**Sugars and small organic acids in plasma of adults with ARDS at enrollment (HILIC LC-MS)**

EDTA plasma was collected at enrollment from adults with moderate to severe ARDS in a clinical trial of early neuromuscular blockade. Hyperinflammatory and hypoinflammatory phenotypes were represented equally. Very polar metabolites were measured by untargeted HILIC UPLC-MS/MS in negative ion mode.

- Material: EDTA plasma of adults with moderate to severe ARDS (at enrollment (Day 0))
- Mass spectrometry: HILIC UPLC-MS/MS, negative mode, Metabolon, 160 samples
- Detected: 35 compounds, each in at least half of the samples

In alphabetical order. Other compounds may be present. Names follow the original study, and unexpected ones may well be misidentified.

- 2,3-Dihydroxybutyric acid
- 2-Hydroxybutyric acid or 2-Hydroxyisobutyric acid
- 2-Hydroxyisovaleric acid
- 2-Hydroxyphenylacetic acid
- 3,4-Dihydroxybutyric acid
- 3-Hydroxybutyric acid
- 3-Methylglutaconic acid
- Allantoin
- alpha-Ketoglutaramate (tentative)
- Arabitol or Xylitol
- Arabonic acid or Xylonic acid
- Cholesterol sulfate
- Erythritol
- Erythronic acid (tentative)
- Ethylmalonic acid
- FA 7:1;DC (tentative)
- Fucitol
- Fumaric acid
- Gluconic acid
- Glucose
- Glyceric acid
- Lactic acid
- Lyxonic acid
- Malonic acid
- Mannitol or Sorbitol
- Mannose
- myo-Inositol
- N-Acetylalanine
- N6-Acetyllysine
- Orotidine
- PI 18:0/20:4
- Pyruvic acid
- Quinolinic acid
- Ribonic acid
- Threonic acid

The list holds mostly sugars, sugar alcohols, sugar acids and small organic acids. These include the glycolytic end products lactate and pyruvate and the ketone body 3-hydroxybutyrate, which are relevant to the energy metabolism of critically ill patients.